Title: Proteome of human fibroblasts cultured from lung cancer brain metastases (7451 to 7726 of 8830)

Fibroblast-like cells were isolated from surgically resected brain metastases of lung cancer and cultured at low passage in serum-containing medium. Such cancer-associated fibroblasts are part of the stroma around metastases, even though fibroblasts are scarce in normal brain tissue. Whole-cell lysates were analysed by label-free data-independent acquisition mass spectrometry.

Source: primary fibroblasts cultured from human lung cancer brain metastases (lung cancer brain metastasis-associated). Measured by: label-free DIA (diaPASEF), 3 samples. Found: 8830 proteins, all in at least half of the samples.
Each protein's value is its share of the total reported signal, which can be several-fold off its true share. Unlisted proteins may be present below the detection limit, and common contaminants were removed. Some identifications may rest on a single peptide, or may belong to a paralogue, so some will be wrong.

Gene name	Protein id	Name	Abundance (ppm)	Seen in
INTS15	Q96N11	Integrator complex subunit 15	5	3/3
ADCK1	Q86TW2	AarF domain-containing protein kinase 1	5	3/3
CTDSPL2	Q05D32	CTD small phosphatase-like protein 2	5	3/3
H1-1	Q02539	Histone H1.1	5	3/3
AMZ2	Q86W34	Archaemetzincin-2	5	3/3
HTR2B	P41595	5-hydroxytryptamine receptor 2B	5	3/3
RNF34	Q969K3	E3 ubiquitin-protein ligase RNF34	5	3/3
JUND	P17535	Transcription factor JunD	5	3/3
PYROXD2	Q8N2H3	Pyridine nucleotide-disulfide oxidoreductase domain-containing protein 2	5	2/3
R3HDM4	Q96D70	R3H domain-containing protein 4	5	3/3
ZDHHC2	Q9UIJ5	Palmitoyltransferase ZDHHC2	5	3/3
FAM110B	Q8TC76	Protein FAM110B	5	3/3
TBC1D9	Q6ZT07	TBC1 domain family member 9	5	3/3
PCIF1	Q9H4Z3	mRNA (2'-O-methyladenosine-N(6)-)-methyltransferase	5	3/3
TNFAIP3	P21580	Tumor necrosis factor alpha-induced protein 3	5	3/3
DDX55	Q8NHQ9	ATP-dependent RNA helicase DDX55	5	3/3
ATRNL1	Q5VV63	Attractin-like protein 1	5	3/3
MBLAC1	A4D2B0	Metallo-beta-lactamase domain-containing protein 1	5	3/3
NOCT	Q9UK39	Nocturnin	5	3/3
DENND3	A2RUS2	DENN domain-containing protein 3	5	3/3
CLIC3	O95833	Chloride intracellular channel protein 3	5	3/3
PMS2	P54278	Mismatch repair endonuclease PMS2	5	3/3
SAMD1	Q6SPF0	Sterile alpha motif domain-containing protein 1	5	3/3
HAUS1	Q96CS2	HAUS augmin-like complex subunit 1	5	3/3
RNF169	Q8NCN4	E3 ubiquitin-protein ligase RNF169	5	3/3
LIMK1	P53667	LIM domain kinase 1	5	3/3
GSE1	Q14687	Genetic suppressor element 1	5	3/3
USP53	Q70EK8	Ubiquitin carboxyl-terminal hydrolase 53	5	3/3
RNF5	Q99942	E3 ubiquitin-protein ligase RNF5	4.9	3/3
FAM124A	Q86V42	Protein FAM124A	4.9	3/3
NR2C2	P49116	Nuclear receptor subfamily 2 group C member 2	4.9	3/3
PECR	Q9BY49	Peroxisomal trans-2-enoyl-CoA reductase	4.9	3/3
GON4L	Q3T8J9	GON-4-like protein	4.9	3/3
GID4	Q8IVV7	Glucose-induced degradation protein 4 homolog	4.9	3/3
ZNF24	P17028	Zinc finger protein 24	4.9	3/3
KLF13	Q9Y2Y9	Krueppel-like factor 13	4.9	3/3
STK16	O75716	Serine/threonine-protein kinase 16	4.9	3/3
UBXN2A	P68543	UBX domain-containing protein 2A	4.9	3/3
MEF2D	Q14814	Myocyte-specific enhancer factor 2D	4.9	3/3
PCDH17	O14917	Protocadherin-17	4.9	3/3
MTSS1	O43312	Protein MTSS 1	4.9	3/3
TLE5	Q08117	TLE family member 5	4.9	3/3
STEEP1	Q9H5V9	STING ER exit protein	4.9	3/3
TENM3	Q9P273	Teneurin-3	4.9	3/3
MAU2	Q9Y6X3	MAU2 chromatid cohesion factor homolog	4.9	3/3
UBE2E3	Q969T4	Ubiquitin-conjugating enzyme E2 E3	4.9	3/3
MAF1	Q9H063	Repressor of RNA polymerase III transcription MAF1 homolog	4.9	3/3
UIMC1	Q96RL1	BRCA1-A complex subunit RAP80	4.9	3/3
PHF2	O75151	Lysine-specific demethylase PHF2	4.9	3/3
JUN	P05412	Transcription factor Jun	4.9	3/3
ZDHHC18	Q9NUE0	Palmitoyltransferase ZDHHC18	4.9	3/3
UTP23	Q9BRU9	rRNA-processing protein UTP23 homolog	4.9	3/3
RNF216	Q9NWF9	E3 ubiquitin-protein ligase RNF216	4.9	3/3
MFHAS1	Q9Y4C4	Malignant fibrous histiocytoma-amplified sequence 1	4.9	3/3
PKD1	P98161	Polycystin-1	4.9	3/3
FZD7	O75084	Frizzled-7	4.9	2/3
IFT46	Q9NQC8	Intraflagellar transport protein 46 homolog	4.9	3/3
NPHP3	Q7Z494	Nephrocystin-3	4.9	3/3
EED	O75530	Polycomb protein EED	4.9	3/3
CDR2	Q01850	Cerebellar degeneration-related protein 2	4.9	3/3
LTBR	P36941	Tumor necrosis factor receptor superfamily member 3	4.9	3/3
TRMT2B	Q96GJ1	tRNA (uracil-5-)-methyltransferase homolog B	4.9	3/3
EHMT1	Q9H9B1	Histone-lysine N-methyltransferase EHMT1	4.9	3/3
PGGHG	Q32M88	Protein-glucosylgalactosylhydroxylysine glucosidase	4.9	3/3
MID1IP1	Q9NPA3	Mid1-interacting protein 1	4.9	3/3
SHKBP1	Q8TBC3	SH3KBP1-binding protein 1	4.9	3/3
ABTB1	Q969K4	Ankyrin repeat and BTB/POZ domain-containing protein 1	4.8	3/3
MMACHC	Q9Y4U1	Cyanocobalamin reductase / alkylcobalamin dealkylase	4.8	3/3
SLC39A3	Q9BRY0	Zinc transporter ZIP3	4.8	3/3
LYSMD3	Q7Z3D4	LysM and putative peptidoglycan-binding domain-containing protein 3	4.8	3/3
LRP5	O75197	Low-density lipoprotein receptor-related protein 5	4.8	3/3
ZNF888	P0CJ79	Zinc finger protein 888	4.8	3/3
ZNF436	Q9C0F3	Zinc finger protein 436	4.8	3/3
MICA	Q29983	MHC class I polypeptide-related sequence A	4.8	3/3
OARD1	Q9Y530	ADP-ribose glycohydrolase OARD1	4.8	3/3
SULT1A3/SULT1A4	P0DMM9	Sulfotransferase 1A3	4.8	3/3
TGS1	Q96RS0	Trimethylguanosine synthase	4.8	3/3
CCP110	O43303	Centriolar coiled-coil protein of 110 kDa	4.8	3/3
KANSL2	Q9H9L4	KAT8 regulatory NSL complex subunit 2	4.8	3/3
VPS72	Q15906	Vacuolar protein sorting-associated protein 72 homolog	4.8	3/3
CCDC28A	Q8IWP9	Coiled-coil domain-containing protein 28A	4.8	3/3
FAM171A2	A8MVW0	Protein FAM171A2	4.8	3/3
NEFL	P07196	Neurofilament light polypeptide	4.8	3/3
LRRC75A	Q8NAA5	Leucine-rich repeat-containing protein 75A	4.8	2/3
GRIK1	P39086	Glutamate receptor ionotropic, kainate 1	4.8	2/3
RPUSD3	Q6P087	Mitochondrial mRNA pseudouridine synthase RPUSD3	4.8	3/3
RSAD1	Q9HA92	Radical S-adenosyl methionine domain-containing protein 1, mitochondrial	4.8	3/3
DCBLD1	Q8N8Z6	Discoidin, CUB and LCCL domain-containing protein 1	4.8	3/3
BTBD1	Q9H0C5	BTB/POZ domain-containing protein 1	4.8	3/3
ECM2	O94769	Extracellular matrix protein 2	4.8	3/3
RELB	Q01201	Transcription factor RelB	4.8	3/3
RNF146	Q9NTX7	E3 ubiquitin-protein ligase RNF146	4.8	3/3
PHF21A	Q96BD5	PHD finger protein 21A	4.8	3/3
ZBTB47	Q9UFB7	Zinc finger and BTB domain-containing protein 47	4.8	3/3
CHSY1	Q86X52	Chondroitin sulfate synthase 1	4.8	3/3
ATF7IP	Q6VMQ6	Activating transcription factor 7-interacting protein 1	4.8	3/3
IFI44	Q8TCB0	Interferon-induced protein 44	4.7	3/3
TENT4B	Q8NDF8	Terminal nucleotidyltransferase 4B	4.7	3/3
IFT22	Q9H7X7	Intraflagellar transport protein 22 homolog	4.7	3/3
TAF9	Q16594	Transcription initiation factor TFIID subunit 9	4.7	3/3
NPDC1	Q9NQX5	Neural proliferation differentiation and control protein 1	4.7	3/3
NUDT11	Q96G61	Diphosphoinositol polyphosphate phosphohydrolase 3-beta	4.7	3/3
DHX40	Q8IX18	Probable ATP-dependent RNA helicase DHX40	4.7	3/3
EEPD1	Q7L9B9	Endonuclease/exonuclease/phosphatase family domain-containing protein 1	4.7	3/3
GAS2L1	Q99501	GAS2-like protein 1	4.7	3/3
PMF1	Q6P1K2	Polyamine-modulated factor 1	4.7	3/3
HBP1	O60381	HMG box-containing protein 1	4.7	3/3
FNDC1	Q4ZHG4	Fibronectin type III domain-containing protein 1	4.7	3/3
ST3GAL1	Q11201	CMP-N-acetylneuraminate-beta-galactosamide-alpha-2,3-sialyltransferase 1	4.7	3/3
ZCRB1	Q8TBF4	Zinc finger CCHC-type and RNA-binding motif-containing protein 1	4.7	3/3
NR1H2	P55055	Oxysterols receptor LXR-beta	4.7	3/3
SLC25A36	Q96CQ1	Solute carrier family 25 member 36	4.7	3/3
MCOLN3	Q8TDD5	Mucolipin-3	4.7	3/3
MREG	Q8N565	Melanoregulin	4.7	3/3
MKLN1	Q9UL63	Muskelin	4.7	3/3
SLC2A5	P22732	Solute carrier family 2, facilitated glucose transporter member 5	4.7	3/3
SMC6	Q96SB8	Structural maintenance of chromosomes protein 6	4.7	3/3
TRPC4AP	Q8TEL6	Short transient receptor potential channel 4-associated protein	4.7	3/3
GPCPD1	Q9NPB8	Glycerophosphocholine phosphodiesterase GPCPD1	4.7	3/3
CFB	P00751	Complement factor B	4.7	3/3
DPH3	Q96FX2	Diphthamide biosynthesis protein 3	4.7	3/3
SMPD2	O60906	Sphingomyelin phosphodiesterase 2	4.7	3/3
ZDHHC8	Q9ULC8	Palmitoyltransferase ZDHHC8	4.7	3/3
RUNDC1	Q96C34	RUN domain-containing protein 1	4.7	3/3
ICAM5	Q9UMF0	Intercellular adhesion molecule 5	4.7	2/3
KBTBD7	Q8WVZ9	Kelch repeat and BTB domain-containing protein 7	4.6	3/3
RIPOR2	Q9Y4F9	Rho family-interacting cell polarization regulator 2	4.6	3/3
INO80E	Q8NBZ0	INO80 complex subunit E	4.6	3/3
LRRC8E	Q6NSJ5	Volume-regulated anion channel subunit LRRC8E	4.6	3/3
CHML	P26374	Rab proteins geranylgeranyltransferase component A 2	4.6	3/3
TRIM65	Q6PJ69	E3 ubiquitin-protein ligase TRIM65	4.6	3/3
NCOA3	Q9Y6Q9	Nuclear receptor coactivator 3	4.6	3/3
EIF2AK3	Q9NZJ5	Eukaryotic translation initiation factor 2-alpha kinase 3	4.6	3/3
ING4	Q9UNL4	Inhibitor of growth protein 4	4.6	3/3
PTER	Q96BW5	N-acetyltaurine hydrolase	4.6	3/3
PPP1R16A	Q96I34	Protein phosphatase 1 regulatory subunit 16A	4.6	3/3
BOK	Q9UMX3	Bcl-2-related ovarian killer protein	4.6	3/3
PITPNM2	Q9BZ72	Membrane-associated phosphatidylinositol transfer protein 2	4.6	3/3
SPRED2	Q7Z698	Sprouty-related, EVH1 domain-containing protein 2	4.6	2/3
ZBTB11	O95625	Zinc finger and BTB domain-containing protein 11	4.6	2/3
SDC3	O75056	Syndecan-3	4.6	3/3
PI4K2B	Q8TCG2	Phosphatidylinositol 4-kinase type 2-beta	4.6	3/3
CYP7B1	O75881	Cytochrome P450 7B1	4.6	3/3
SLC4A4	Q9Y6R1	Electrogenic sodium bicarbonate cotransporter 1	4.6	2/3
LIMK2	P53671	LIM domain kinase 2	4.6	3/3
CSF1	P09603	Macrophage colony-stimulating factor 1	4.6	3/3
DEPTOR	Q8TB45	DEP domain-containing mTOR-interacting protein	4.6	3/3
CHPT1	Q8WUD6	Cholinephosphotransferase 1	4.6	3/3
DCX	O43602	Neuronal migration protein doublecortin	4.6	3/3
CNTNAP3B/CNTNAP3	Q96NU0	Contactin-associated protein-like 3B	4.6	3/3
TSPAN10	Q9H1Z9	Tetraspanin-10	4.6	3/3
MAP3K5	Q99683	Mitogen-activated protein kinase kinase kinase 5	4.6	3/3
MPHOSPH6	Q99547	M-phase phosphoprotein 6	4.6	3/3
ALDH1A3	P47895	Retinaldehyde dehydrogenase 3	4.6	3/3
BAG4	O95429	BAG family molecular chaperone regulator 4	4.6	3/3
TPGS1	Q6ZTW0	Tubulin polyglutamylase complex subunit 1	4.6	3/3
KHDC4	Q7Z7F0	KH homology domain-containing protein 4	4.6	3/3
GFOD2	Q3B7J2	Glucose-fructose oxidoreductase domain-containing protein 2	4.5	3/3
CACTIN	Q8WUQ7	Splicing factor Cactin	4.5	3/3
TRPS1	Q9UHF7	Zinc finger transcription factor Trps1	4.5	3/3
SLC20A1	Q8WUM9	Sodium-dependent phosphate transporter 1	4.5	3/3
CERK	Q8TCT0	Ceramide kinase	4.5	3/3
LRCH2	Q5VUJ6	Leucine-rich repeat and calponin homology domain-containing protein 2	4.5	3/3
GPR180	Q86V85	Integral membrane protein GPR180	4.5	3/3
ACTR6	Q9GZN1	Actin-related protein 6	4.5	3/3
FAM185A	Q8N0U4	Protein FAM185A	4.5	3/3
MCTP2	Q6DN12	Multiple C2 and transmembrane domain-containing protein 2	4.5	3/3
SERPINF1	P36955	Pigment epithelium-derived factor	4.5	3/3
ITPK1	Q13572	Inositol-tetrakisphosphate 1-kinase	4.5	3/3
FAM180A	Q6UWF9	Protein FAM180A	4.5	3/3
SDCCAG8	Q86SQ7	Serologically defined colon cancer antigen 8	4.5	3/3
ERVK3-1	B3KNS4	Endogenous retrovirus group K3 member 1	4.5	3/3
CXXC5	Q7LFL8	CXXC-type zinc finger protein 5	4.5	3/3
DYNC2I1	Q8WVS4	Cytoplasmic dynein 2 intermediate chain 1	4.5	3/3
ARHGAP28	Q9P2N2	Rho GTPase-activating protein 28	4.5	3/3
ANKRD40	Q6AI12	Ankyrin repeat domain-containing protein 40	4.5	3/3
SIAH1	Q8IUQ4	E3 ubiquitin-protein ligase SIAH1	4.5	3/3
SLC39A8	Q9C0K1	Metal cation symporter ZIP8	4.5	3/3
ARHGAP26	Q9UNA1	Rho GTPase-activating protein 26	4.5	3/3
FES	P07332	Tyrosine-protein kinase Fes/Fps	4.5	3/3
GPBP1	Q86WP2	Vasculin	4.5	3/3
RIMS2	Q9UQ26	Regulating synaptic membrane exocytosis protein 2	4.5	3/3
CXXC1	Q9P0U4	CXXC-type zinc finger protein 1	4.5	3/3
SGMS2	Q8NHU3	Phosphatidylcholine:ceramide cholinephosphotransferase 2	4.5	3/3
RCE1	Q9Y256	CAAX prenyl protease 2	4.5	3/3
SNED1	Q8TER0	Sushi, nidogen and EGF-like domain-containing protein 1	4.4	3/3
NRXN3	Q9Y4C0	Neurexin-3	4.4	3/3
MED10	Q9BTT4	Mediator of RNA polymerase II transcription subunit 10	4.4	3/3
DENND5B	Q6ZUT9	DENN domain-containing protein 5B	4.4	3/3
MAGED4	Q96JG8	Melanoma-associated antigen D4	4.4	3/3
PWWP3A	Q2TAK8	PWWP domain-containing DNA repair factor 3A	4.4	3/3
CNEP1R1	Q8N9A8	Nuclear envelope phosphatase-regulatory subunit 1	4.4	3/3
ABCA5	Q8WWZ7	Cholesterol transporter ABCA5	4.4	3/3
LURAP1L	Q8IV03	Leucine rich adaptor protein 1-like	4.4	3/3
DHX33	Q9H6R0	ATP-dependent RNA helicase DHX33	4.4	3/3
PDE7B	Q9NP56	3',5'-cyclic-AMP phosphodiesterase 7B	4.4	3/3
A4GALT	Q9NPC4	Lactosylceramide 4-alpha-galactosyltransferase	4.4	3/3
OSR1	Q8TAX0	Protein odd-skipped-related 1	4.4	3/3
SERPINB2	P05120	Plasminogen activator inhibitor 2	4.4	2/3
PDE10A	Q9Y233	cAMP and cAMP-inhibited cGMP 3',5'-cyclic phosphodiesterase 10A	4.4	3/3
HDAC10	Q969S8	Polyamine deacetylase HDAC10	4.4	3/3
ORC2	Q13416	Origin recognition complex subunit 2	4.4	3/3
CAMKK1	Q8N5S9	Calcium/calmodulin-dependent protein kinase kinase 1	4.4	2/3
LAGE3	Q14657	EKC/KEOPS complex subunit LAGE3	4.4	3/3
TARBP2	Q15633	RISC-loading complex subunit TARBP2	4.4	3/3
MTHFSD	Q2M296	Methenyltetrahydrofolate synthase domain-containing protein	4.3	3/3
GANC	Q8TET4	Neutral alpha-glucosidase C	4.3	3/3
YJU2	Q9BW85	Splicing factor YJU2	4.3	3/3
KDM5B	Q9UGL1	Lysine-specific demethylase 5B	4.3	3/3
SLC25A14	O95258	Brain mitochondrial carrier protein 1	4.3	3/3
FGFR2	P21802	Fibroblast growth factor receptor 2	4.3	3/3
PROS1	P07225	Vitamin K-dependent protein S	4.3	3/3
RAB39B	Q96DA2	Ras-related protein Rab-39B	4.3	3/3
BOC	Q9BWV1	Brother of CDO	4.3	3/3
DGKD	Q16760	Diacylglycerol kinase delta	4.3	3/3
TDP1	Q9NUW8	Tyrosyl-DNA phosphodiesterase 1	4.3	3/3
HPSE	Q9Y251	Heparanase	4.3	3/3
ADAM33	Q9BZ11	Disintegrin and metalloproteinase domain-containing protein 33	4.3	3/3
ZFAND6	Q6FIF0	AN1-type zinc finger protein 6	4.3	3/3
CPLANE1	Q9H799	Ciliogenesis and planar polarity effector 1	4.3	2/3
SP1	P08047	Transcription factor Sp1	4.3	3/3
ARHGEF16	Q5VV41	Rho guanine nucleotide exchange factor 16	4.3	3/3
TMEM44	Q2T9K0	Transmembrane protein 44	4.3	3/3
FAM117B	Q6P1L5	Protein FAM117B	4.3	3/3
ING5	Q8WYH8	Inhibitor of growth protein 5	4.3	3/3
CYBA	P13498	Cytochrome b-245 light chain	4.3	3/3
PANK3	Q9H999	Pantothenate kinase 3	4.3	3/3
PBK	Q96KB5	Lymphokine-activated killer T-cell-originated protein kinase	4.3	3/3
RBM43	Q6ZSC3	RNA-binding protein 43	4.3	3/3
TBC1D12	O60347	TBC1 domain family member 12	4.3	3/3
MED7	O43513	Mediator of RNA polymerase II transcription subunit 7	4.3	3/3
FPGS	Q05932	Folylpolyglutamate synthase, mitochondrial	4.3	3/3
CUSTOS	Q96C57	Protein CUSTOS	4.3	3/3
KCTD5	Q9NXV2	BTB/POZ domain-containing protein KCTD5	4.3	3/3
ARSD	P51689	Arylsulfatase D	4.3	3/3
ERICH1	Q86X53	Glutamate-rich protein 1	4.3	3/3
RUSC1	Q9BVN2	AP-4 complex accessory subunit RUSC1	4.3	3/3
FUOM	A2VDF0	Fucose mutarotase	4.3	3/3
KDM4A	O75164	Lysine-specific demethylase 4A	4.3	3/3
CTSH	P09668	Pro-cathepsin H	4.3	2/3
SAMD8	Q96LT4	Sphingomyelin synthase-related protein 1	4.3	3/3
MARCHF6	O60337	E3 ubiquitin-protein ligase MARCHF6	4.3	3/3
RNF130	Q86XS8	E3 ubiquitin-protein ligase RNF130	4.3	3/3
DUSP11	O75319	RNA/RNP complex-1-interacting phosphatase	4.3	3/3
WDR53	Q7Z5U6	WD repeat-containing protein 53	4.3	3/3
CAMKMT	Q7Z624	Calmodulin-lysine N-methyltransferase	4.3	3/3
CDKN1B	P46527	Cyclin-dependent kinase inhibitor 1B	4.3	3/3
AHI1	Q8N157	Jouberin	4.3	2/3
KLHL26	Q53HC5	Kelch-like protein 26	4.2	3/3
PIAS2	O75928	E3 SUMO-protein ligase PIAS2	4.2	3/3
PCDHGA11	Q9Y5H2	Protocadherin gamma-A11	4.2	3/3
TBC1D16	Q8TBP0	TBC1 domain family member 16	4.2	3/3
RYBP	Q8N488	RING1 and YY1-binding protein	4.2	3/3
CDK17	Q00537	Cyclin-dependent kinase 17	4.2	3/3
FAM13B	Q9NYF5	Protein FAM13B	4.2	2/3
MRPS16	Q9Y3D3	Small ribosomal subunit protein bS16m	4.2	3/3
MED25	Q71SY5	Mediator of RNA polymerase II transcription subunit 25	4.2	3/3
GAREM1	Q9H706	GRB2-associated and regulator of MAPK protein 1	4.2	3/3
DACT3	Q96B18	Dapper homolog 3	4.2	3/3
MGAT5	Q09328	Alpha-1,6-mannosylglycoprotein 6-beta-N-acetylglucosaminyltransferase A	4.2	3/3
BCL2L12	Q9HB09	Bcl-2-like protein 12	4.2	3/3
KIF21A	Q7Z4S6	Kinesin-like protein KIF21A	4.2	2/3
PHETA2	Q6ICB4	Sesquipedalian-2	4.2	3/3
FHDC1	Q9C0D6	FH2 domain-containing protein 1	4.2	3/3
PRICKLE2	Q7Z3G6	Prickle-like protein 2	4.2	3/3
C19orf53	Q9UNZ5	Leydig cell tumor 10 kDa protein homolog	4.2	3/3
CFLAR	O15519	CASP8 and FADD-like apoptosis regulator	4.2	3/3
FAM171B	Q6P995	Protein FAM171B	4.2	3/3
ZMYM4	Q5VZL5	Zinc finger MYM-type protein 4	4.2	3/3
MMP15	P51511	Matrix metalloproteinase-15	4.2	3/3
SMURF1	Q9HCE7	E3 ubiquitin-protein ligase SMURF1	4.2	3/3
DTWD1	Q8N5C7	tRNA-uridine aminocarboxypropyltransferase 1	4.2	3/3
TMEM223	A0PJW6	Transmembrane protein 223	4.2	3/3
KLF4	O43474	Krueppel-like factor 4	4.2	3/3
ACTR8	Q9H981	Actin-related protein 8	4.2	3/3
USP38	Q8NB14	Ubiquitin carboxyl-terminal hydrolase 38	4.2	3/3